## LRRK2 Leucine-rich repeat serine/threonine-protein kinase 2 in Homo sapiens

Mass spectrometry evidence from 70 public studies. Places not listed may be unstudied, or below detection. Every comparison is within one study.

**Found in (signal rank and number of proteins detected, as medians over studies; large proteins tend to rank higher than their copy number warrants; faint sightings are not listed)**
- skull bone marrow  no. 400 of 4300 (1 study)
- macrophages  no. 580 of 3900 (1 study)
- hCMEC/D3 cells  no. 620 of 3200 (1 study)
- neutrophils  no. 640 of 3100 (4 studies, 340 to 1400)
- vertebra bone marrow  no. 980 of 5400 (1 study)
- pelvis  no. 1000 of 5400 (1 study)
- blood neutrophils  no. 820 of 3500 (10 studies, middle half 400 to 1300)
- pleura  no. 1100 of 5500 (1 study)
- tonsil  no. 720 of 2200 (1 study)
- sputum  no. 840 of 2600 (1 study)
- low-density neutrophils  no. 1000 of 3200 (1 study)
- NB4 cells  no. 1200 of 3800 (1 study)
- pelvis bone marrow  no. 1500 of 5500 (1 study)
- monocytes (Homo sapiens with Zika virus)  no. 1200 of 2800 (1 study)
- peripheral blood mononuclear cells  no. 1800 of 5900 (3 studies, 1400 to 2900)
- skeletal muscle  no. 1700 of 5100 (1 study)
- vertebra  no. 1900 of 5700 (1 study)
- skull  no. 1900 of 5100 (1 study)
- blood  no. 1800 of 3400 (1 study)
- monocytes  no. 2000 of 3400 (2 studies, 1200 to 2700)
- iPSC-derived microglia  no. 2800 of 6700 (2 studies)
- intermediate monocytes  no. 2200 of 4100 (1 study)
- lung  no. 3200 of 7300 (4 studies, 1700 to 5600)
- DLD-1 cells  no. 2500 of 3800 (1 study)
- liver  no. 3100 of 5200 (2 studies, 1600 to 4600)
- monocyte-derived macrophages  no. 3400 of 6200 (2 studies, 3000 to 3800)
- AML blasts  no. 3100 of 5000 (1 study)
- iPSC-derived cardiomyocytes  no. 3600 of 6000 (1 study)
- HCT116 cells  no. 3700 of 6500 (2 studies, 2500 to 5000)
- sperm  no. 3400 of 5000 (1 study)
- craniopharyngioma  no. 3500 of 5300 (1 study)
- bone marrow plasma cells  no. 4000 of 5900 (1 study)
- peripheral blood AML blasts  no. 3900 of 5500 (1 study)
- iPSC-derived macrophages  no. 4500 of 7200 (2 studies, 2600 to 6300)
- Jurkat cells  no. 4300 of 6500 (1 study)
- pancreatic tumor  no. 5000 of 8200 (2 studies, 3800 to 6200)
- white matter  no. 4600 of 6900 (1 study)
- renal proximal tubular epithelial cells  no. 5000 of 7500 (1 study)
- renal proximal tubular epithelial cells (Homo sapiens with BK polyomavirus)  no. 5000 of 7500 (1 study)
- A375 cells  no. 5600 of 9000 (1 study)
- NCI-H1568 cells  no. 5000 of 7200 (1 study)
- A549 cells  no. 5600 of 8200 (3 studies, 4100 to 6000)
- head and neck squamous cell carcinoma tumor  no. 6200 of 9200 (1 study)

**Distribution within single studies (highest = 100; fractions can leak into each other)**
- pelvis 100, skull 53, vertebra 47

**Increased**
- human NCI-H1944 lung adenocarcinoma cells; IFN-γ (24 h) vs no IFN-γ, both with negative control siRNA: 2.1x (n=3)
- human NCI-H1944 lung adenocarcinoma cells; IFN-γ (48 h) vs no IFN-γ, both with negative control siRNA: 2x (n=3)
- human NCI-H1944 lung adenocarcinoma cells; IFN-γ (24 h) vs no IFN-γ, both with PTP4A1 siRNA: 2x (n=3)
- human NCI-H1944 lung adenocarcinoma cells; IFN-γ (48 h) vs no IFN-γ, both with PTP4A1 siRNA: 1.8x (n=3)

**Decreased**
- human A549 lung carcinoma cells; cisplatin vs dimethylformamide vehicle: 1.5x (n=5)
- primary B cells isolated from human peripheral blood and cultured; EBV infection (2 days) vs uninfected: 1.9x (n=3)
- primary B cells isolated from human peripheral blood and cultured; EBV infection (4 days) vs uninfected: 1.6x (n=3)
- primary B cells isolated from human peripheral blood and cultured; EBV infection (14 days) vs uninfected: 1.4x (n=3)
- sorted CD14++CD16- classical blood monocytes of adults; ARDS vs healthy control: 20x (n=4)
- human EW-1 Ewing sarcoma cells with doxycycline-inducible EWSR1-FLI1 shRNA; doxycycline-induced EWSR1-FLI1 knockdown vs untreated: 5.1x (n=3)
- human induced pluripotent stem cells 201B7 vs human dermal fibroblasts HDF1388 in culture; iPSC 201B7 vs parental dermal fibroblasts: quantified only in Fibroblasts (n=3)
- lung tissue of non-small cell lung cancer patients; lung tumor vs normal tumor-adjacent tissue: 3.4x (n=25)
- monocyte-derived myeloid cells from healthy human blood donors vs monocytes from healthy human blood donors; M1 macrophages vs monocytes: 2x (n=3)
- monocyte-derived myeloid cells from healthy human blood donors vs monocytes from healthy human blood donors; M2 macrophages vs monocytes: 5.7x (n=3)
- human macrophages cultured on type I collagen; M2a vs M1 polarization, both in 2D culture: 73x (n=2)
- human MP41 uveal melanoma cells expressing Cas9 with a doxycycline-inducible CDS2 sgRNA; doxycycline-induced CDS2 knockout vs DMSO vehicle: 1.3x (n=3)
- human OMM2.5 uveal melanoma cells expressing Cas9 with a doxycycline-inducible CDS2 sgRNA; doxycycline-induced CDS2 knockout vs DMSO vehicle: 1.9x (n=3)
- sputum of adults and adolescents; primary ciliary dyskinesia vs cystic fibrosis before therapy: 2.1x (n=29)
- tissue-engineered human veins; reconditioning with whole blood vs decellularized: 1.4x (n=15)

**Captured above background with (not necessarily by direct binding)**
- anti-p62 immunoprecipitates from human A549 cells vs IgG control immunoprecipitates from human A549 cells; p62 pull-down vs IgG control, untreated cells: quantified only in p62 IP untreated (n=4)
- BioID1 streptavidin pull-downs from human HEK293T cells; BioID1-LRRK2 pull-down vs BioID1 tag alone: 510x (n=8)
- BioID2 streptavidin pull-downs from human HEK293T cells; BioID2-LRRK2 pull-down vs BioID2 tag alone: 390x (n=9)
- miniTurbo streptavidin pull-downs from human HEK293T cells; miniTurbo-LRRK2 pull-down vs miniTurbo tag alone: 60x (n=8)

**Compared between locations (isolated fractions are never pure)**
- extracellular vesicles from conditioned medium of human Jurkat cells; 100,000 g pellet vs 10,000 g pellet: quantified only in 100K pellet (n=3)
- Homo sapiens; low-density vs normal-density neutrophils, both after surgery: 29x lower (n=4)
- Homo sapiens; skull vs pelvis: 1.9x lower (n=15)

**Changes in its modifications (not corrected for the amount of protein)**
- S935 phosphorylation (Q5S007): human A549 cells; HBSS starvation (1 h) vs fed DMEM: 2x higher (n=6)
- S973 phosphorylation (Q5S007): human A549 cells; HBSS starvation (1 h) vs fed DMEM: 2x higher (n=6)